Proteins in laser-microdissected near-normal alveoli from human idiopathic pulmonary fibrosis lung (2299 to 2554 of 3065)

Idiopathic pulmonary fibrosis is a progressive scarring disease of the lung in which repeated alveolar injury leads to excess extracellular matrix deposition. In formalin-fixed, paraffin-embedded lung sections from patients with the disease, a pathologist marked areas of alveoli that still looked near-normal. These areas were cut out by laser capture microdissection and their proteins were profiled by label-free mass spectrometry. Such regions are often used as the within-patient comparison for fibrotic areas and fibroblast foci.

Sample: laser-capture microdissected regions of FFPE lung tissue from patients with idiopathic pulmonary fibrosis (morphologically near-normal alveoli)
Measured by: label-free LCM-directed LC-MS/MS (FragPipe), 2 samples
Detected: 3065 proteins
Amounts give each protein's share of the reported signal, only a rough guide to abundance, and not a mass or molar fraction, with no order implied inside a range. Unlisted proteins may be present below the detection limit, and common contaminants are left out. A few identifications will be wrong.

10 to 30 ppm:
ABHD10 [Q9NUJ1]
ACAD8 [Q9UKU7]
ACAD9 [Q9H845]
ACAP2 [Q15057]
ACSL5 [Q9ULC5]
ACSS1 [Q9NUB1]
ACTL6A [O96019]
ACY1 [Q03154]
ACYP2 [P14621]
ADGRE5 [P48960]
AGPS [O00116]
AKR1C1 [Q04828]
ALDH3B1 [P43353]
ALDH5A1 [P51649]
ALOX15B [O15296]
ALPL [P05186]
AMPD2 [Q01433]
ANKFY1 [Q9P2R3]
ANKRD44 [Q8N8A2]
AP2S1 [P53680]
AP3M1 [Q9Y2T2]
APBB1IP [Q7Z5R6]
ARF6 [P62330]
ARFGAP1 [Q8N6T3]
ARFGAP3 [Q9NP61]
ARFIP1 [P53367]
ARHGAP25 [P42331]
ARL2 [P36404]
ARMCX2 [Q7L311]
ATAD1 [Q8NBU5]
ATG3 [Q9NT62]
ATP11A [P98196]
ATP5MF [P56134]
BACC1 [Q8IXM2]
BAIAP2 [Q9UQB8]
BPI [P17213]
BRCC3 [P46736]
C6 [P13671]
CASK [O14936]
CASP7 [P55210]
CBR4 [Q8N4T8]
CBX1 [P83916]
CDC42EP4 [Q9H3Q1]
CDH11 [P55287]
CGGBP1 [Q9UFW8]
CIAO2B [Q9Y3D0]
CIB1 [Q99828]
CNOT1 [A5YKK6]
CNOT3 [O75175]
COASY [Q13057]
COMMD2 [Q86X83]
COMMD3 [Q9UBI1]
COPG2 [Q9UBF2]
CPA3 [P15088]
CPM [P14384]
CPOX [P36551]
CPZ [Q66K79]
CRAT [P43155]
CROCC [Q5TZA2]
CSNK1A1 [P48729]
CTNNBL1 [Q8WYA6]
CUL4A [Q13619]
CUL5 [Q93034]
CYP20A1 [Q6UW02]
CYP51A1 [Q16850]
DCLK1 [O15075]
DCUN1D1 [Q96GG9]
DDX42 [Q86XP3]
DKC1 [O60832]
DLG1 [Q12959]
DNAJA2 [O60884]
DNAJB2 [P25686]
DOCK8 [Q8NF50]
DSG2 [Q14126]
DTD1 [Q8TEA8]
DUSP23 [Q9BVJ7]
EBNA1BP2 [Q99848]
EDC4 [Q6P2E9]
EIF2A [Q9BY44]
EMC2 [Q15006]
ENOPH1 [Q9UHY7]
EPS8 [Q12929]
ERC1 [Q8IUD2]
ESAM [Q96AP7]
EXOC4 [Q96A65]
EXOSC6 [Q5RKV6]
FIS1 [Q9Y3D6]
FKBP10 [Q96AY3]
FMR1 [Q06787]
FNBP1 [Q96RU3]
FTSJ3 [Q8IY81]
GAPVD1 [Q14C86]
GART [P22102]
GBP2 [P32456]
GIMAP8 [Q8ND71]
GIT1 [Q9Y2X7]
GOLGA2 [Q08379]
GOLGB1 [Q14789]
GSTM2 [P28161]
GUCY1B1 [Q02153]
H3C1 [P68431]
HMCN1 [Q96RW7]
HMOX1 [P09601]
HOOK3 [Q86VS8]
HTATIP2 [Q9BUP3]
HYI [Q5T013]
IDH3G [P51553]
IFI35 [P80217]
IFIT1 [P09914]
IGFALS [P35858]
IGHV5-51 [A0A0C4DH38]
IK [Q13123]
IKBIP [Q70UQ0]
IRAG1 [Q9Y6F6]
ITSN1 [Q15811]
LARP1 [Q6PKG0]
LLGL2 [Q6P1M3]
LNPK [Q9C0E8]
LPCAT2 [Q7L5N7]
LPXN [O60711]
LRRK2 [Q5S007]
LSM1 [O15116]
LSM7 [Q9UK45]
LYSMD2 [Q8IV50]
MAP2K1 [Q02750]
MAP7 [Q14244]
MCRIP1 [C9JLW8]
MCTS1 [Q9ULC4]
MCU [Q8NE86]
MFGE8 [Q08431]
MIA3 [Q5JRA6]
MRI1 [Q9BV20]
MTREX [P42285]
MYBBP1A [Q9BQG0]
MYL6B [P14649]
MYO5A [Q9Y4I1]
NAA15 [Q9BXJ9]
NCSTN [Q92542]
NDUFA10 [O95299]
NDUFA13 [Q9P0J0]
NDUFA6 [P56556]
NDUFS2 [O75306]
NDUFS3 [O75489]
NDUFS7 [O75251]
NDUFS8 [O00217]
NEK9 [Q8TD19]
NFS1 [Q9Y697]
NOLC1 [Q14978]
NOP2 [P46087]
NSUN2 [Q08J23]
NUP155 [O75694]
NUP43 [Q8NFH3]
NUP58 [Q9BVL2]
NUP62 [P37198]
OAS2 [P29728]
OAS3 [Q9Y6K5]
OAT [P04181]
P4HA2 [O15460]
PACS1 [Q6VY07]
PALMD [Q9NP74]
PAPLN [O95428]
PAPSS1 [O43252]
PARP14 [Q460N5]
PCDH1 [Q08174]
PCIF1 [Q9H4Z3]
PDS5B [Q9NTI5]
PFKFB2 [O60825]
PFKM [P08237]
PHLDB1 [Q86UU1]
PLIN2 [Q99541]
PLOD3 [O60568]
PLRG1 [O43660]
POLDIP3 [Q9BY77]
PPFIBP1 [Q86W92]
PPID [Q08752]
PPIL3 [Q9H2H8]
PPM1A [P35813]
PPME1 [Q9Y570]
PPP1R12B [O60237]
PPP1R12C [Q9BZL4]
PPP1R14A [Q96A00]
PPP1R14B [Q96C90]
PRAM1 [Q96QH2]
PRKAG1 [P54619]
PRODH [O43272]
PRPF31 [Q8WWY3]
PRPSAP2 [O60256]
PRXL2A [Q9BRX8]
PSMD12 [O00232]
PSME3 [P61289]
PUDP [Q08623]
RAB23 [Q9ULC3]
RAB25 [P57735]
RAB35 [Q15286]
RAB3D [O95716]
RAB3GAP2 [Q9H2M9]
RABEP2 [Q9H5N1]
RAE1 [P78406]
RANBP3 [Q9H6Z4]
RBBP9 [O75884]
RETSAT [Q6NUM9]
RGN [Q15493]
RHOT2 [Q8IXI1]
RIGI [O95786]
RNF213 [Q63HN8]
ROCK1 [Q13464]
RPA3 [P35244]
RPS15 [P62841]
RPS4Y1 [P22090]
SART3 [Q15020]
SCYL1 [Q96KG9]
SDF2L1 [Q9HCN8]
SEPTIN5 [Q99719]
SGTA [O43765]
SIAE [Q9HAT2]
SLC25A12 [O75746]
SMARCC2 [Q8TAQ2]
SNRPC [P09234]
SNRPGP15 [A8MWD9]
SPATS2L [Q9NUQ6]
SPTLC1 [O15269]
STEAP3 [Q658P3]
STEAP4 [Q687X5]
STK3 [Q13188]
STX5 [Q13190]
SVIL [O95425]
SYNE3 [Q6ZMZ3]
TBC1D9B [Q66K14]
TBCEL [Q5QJ74]
TBK1 [Q9UHD2]
TBXAS1 [P24557]
THEMIS2 [Q5TEJ8]
THOP1 [P52888]
TIGAR [Q9NQ88]
TIMM13 [Q9Y5L4]
TMED2 [Q15363]
TMF1 [P82094]
TMX2 [Q9Y320]
TMX4 [Q9H1E5]
TNFAIP8 [O95379]
TRADD [Q15628]
TRIP6 [Q15654]
TTC1 [Q99614]
TXLNA [P40222]
TXNRD2 [Q9NNW7]
UBA7 [P41226]
UBL4A [P11441]
UBLCP1 [Q8WVY7]
UBXN7 [O94888]
UMPS [P11172]
UROD [P06132]
VPS33B [Q9H267]
WASL [O00401]
WTAP [Q15007]
YAP1 [P46937]
ZC3H15 [Q8WU90]